rps2502 Small ribosomal subunit protein eS25A, Schizosaccharomyces pombe

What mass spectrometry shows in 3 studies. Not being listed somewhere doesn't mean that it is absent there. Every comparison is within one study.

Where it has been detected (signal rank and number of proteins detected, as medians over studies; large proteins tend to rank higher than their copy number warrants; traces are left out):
  cultured cells; no. 610 of 2400 (2 studies, 400 to 820)

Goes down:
  phosphate-free medium for 8 h vs before starvation [Schizosaccharomyces pombe whole-cell lysates]: 3.4×
  phosphate-free medium for 12 h vs before starvation [Schizosaccharomyces pombe whole-cell lysates]: 6.9×
  phosphate-free medium for 24 h vs before starvation [Schizosaccharomyces pombe whole-cell lysates]: 9.8×